Mus musculus Polr3d (DNA-directed RNA polymerase III subunit RPC4) [Q91WD1]

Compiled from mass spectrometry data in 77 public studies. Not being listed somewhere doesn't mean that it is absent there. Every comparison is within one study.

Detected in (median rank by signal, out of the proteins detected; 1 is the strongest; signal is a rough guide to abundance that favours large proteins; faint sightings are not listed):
Hoxb8-derived neutrophils	no. 1000 of 3900 (1 study)
MIN6 cells	no. 1500 of 8300 (1 study)
Hoxb8 progenitor cells	no. 1300 of 4800 (1 study)
tenocytes	no. 2400 of 6200 (1 study)
somites	no. 2700 of 7500 (1 study)
spermatocytes	no. 2600 of 7000 (1 study)
anterior presomitic mesoderm	no. 2800 of 7500 (1 study)
hypothalamus	no. 2700 of 6700 (2 studies, 400 to 4900)
posterior presomitic mesoderm	no. 3000 of 7400 (1 study)
midbrain	no. 2600 of 5100 (1 study)
Paneth cells (Mus musculus with Salmonella enterica)	no. 2600 of 4600 (1 study)
muscle stem cells	no. 3300 of 6900 (1 study)
immortalized bone marrow-derived macrophages	no. 3300 of 6300 (1 study)
Paneth cells	no. 2900 of 4600 (1 study)
Th2 cells	no. 3700 of 7200 (1 study)
RAW264.7 cells	no. 3400 of 6200 (1 study)
spermatogonia	no. 3800 of 7300 (1 study)
embryonic stem cells	no. 3300 of 5500 (12 studies, middle half 2900 to 3900)
testis	no. 4400 of 9600 (2 studies, 3800 to 4900)
CD8+ T cells	no. 3800 of 7100 (5 studies, 3600 to 4900)
embryo	no. 3400 of 5700 (1 study)
E0771 cells	no. 3600 of 6000 (1 study)
pluripotent stem cells	no. 3900 of 7000 (1 study)
mini-oocytes	no. 3600 of 6000 (1 study)
dentate gyrus	no. 3300 of 4700 (1 study)
J774A.1 cells	no. 3700 of 5900 (1 study)
BMA3.1A7 cells	no. 3600 of 5500 (1 study)
embryonic fibroblasts	no. 4200 of 7700 (5 studies, 1500 to 5700)
liver	no. 4500 of 8700 (2 studies, 3600 to 5500)
round spermatids	no. 3800 of 6100 (2 studies, 3600 to 4000)
BV-2 cells	no. 4100 of 7100 (2 studies, 2900 to 5400)
blood progenitor cells	no. 4600 of 8300 (1 study)
cortical neurons	no. 4300 of 7000 (2 studies, 3500 to 5100)
embryo head	no. 4400 of 7400 (1 study)
head	no. 3900 of 5800 (1 study)
retina	no. 4000 of 5900 (2 studies, 3100 to 5000)
activated B cells	no. 4700 of 7800 (2 studies, 4100 to 5200)
B16-F10 cells	no. 4600 of 7400 (1 study)
B cells	no. 4600 of 7500 (1 study)
spinal cord macrophages	no. 5000 of 8400 (1 study)
CD4+ T cells	no. 4600 of 7100 (1 study)
IMG microglial cells	no. 4900 of 7700 (2 studies, 4700 to 5000)
microglia	no. 4700 of 7200 (2 studies, 4700 to 4800)
hepatoma cells	no. 5200 of 8600 (1 study)
kidney	no. 4700 of 6800 (3 studies, 450 to 4800)
hippocampal neurons	no. 5100 of 8000 (1 study)
glomeruli	no. 5800 of 9700 (1 study)
T cells	no. 5200 of 7400 (1 study)
podocytes	no. 5200 of 7400 (1 study)

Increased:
primary B cells from mouse lymph nodes, activated in culture | LPS + IL-4 stimulation vs naive | 3.4× (n=3)
primary B cells from mouse lymph nodes | activated vs naive | 4.9× (n=3)
CD19+ B cells sorted from lymph nodes of adult C57BL/6 mice | LPS and IL-4 (24 h) vs naive | 3.1× (n=3)
B cells purified from lymph nodes of adult C57BL/6 mice | anti-CD40 (40 h) vs naive | 2× (n=3)
B cells purified from lymph nodes of adult C57BL/6 mice | anti-CD40 + IL-4 (40 h) vs naive | 1.7× (n=3)
B cells purified from lymph nodes of adult C57BL/6 mice | anti-IgM (40 h) vs naive | 2.1× (n=3)
B cells purified from lymph nodes of adult C57BL/6 mice | anti-IgM + anti-CD40 (40 h) vs naive | 2.8× (n=3); this study has 2 more such comparisons
brain of C57BL/6J mice | 4 weeks vs 1 week of age | 1.9× (n=9)
primary CD4+ T cells from mice transduced with an empty vector | CD3/CD28 activation for 24 h vs non-stimulated, empty vector | 1.6× (n=4)
primary CD4+ T cells from mice transduced with an empty vector | CD3/CD28 activation for 48 h vs non-stimulated, empty vector | 2.4× (n=4)
CD8+ T cells from wild-type mice | CD3/CD28 stimulation for 48 h vs not stimulated, Foxk1 knockout | 1.7× (n=4)
EpCAM+ colonic epithelial cells sorted from distal colon of C57BL/6 mice | wild-type C. rodentium-attached cells (6 dpi) vs uninfected | 1.4× (n=3)
mouse CCE embryonic stem cells | catalytic-mutant LSD1 (A540E/K662A) rescue vs Lsd1 knockout | 1.4× (n=4)
immortalized mouse macrophages (wild type) | LPS (24 h) vs untreated | 2.6× (n=3)
kidney of C57BL/6J mice | 4 weeks vs 1 week of age | 2.7× (n=10)
mouse MBEC4 brain microvascular endothelial cells | low arginine vs normal arginine medium, both with GCN2iB | 1.7× (n=3)

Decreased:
mouse Ba/F3 cells expressing FLT3-ITD with the insertion in the juxtamembrane domain | quizartinib (24 h) vs untreated | 1.5× (n=4)
mouse embryonic stem cell-derived gastruloids | 96 h vs 0 h | 1.7× (n=3)
mouse embryonic stem cell-derived gastruloids | 120 h vs 0 h | 1.7× (n=3)
oocytes isolated from mouse ovaries | postnatal day 15 vs day 10 | 2.2× (n=6)

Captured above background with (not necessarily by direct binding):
biotin-poly-dG (15-mer) pull-downs from brain lysate of 16-week-old C57BL/6J mice vs biotin-poly-dA (15-mer) pull-downs from brain lysate of 16-week-old C57BL/6J mice | poly-dG pull-down vs poly-dA pull-down | 25× (n=2)
nucleic acid affinity pull-downs from lysates of mouse RAW 264.7 macrophages | poly(A:U) vs poly(U) | 500× (n=4)

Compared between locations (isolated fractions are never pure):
Mus musculus | isolated brain endothelial cells vs full brain tissue | quantified only in Full brain (n=4)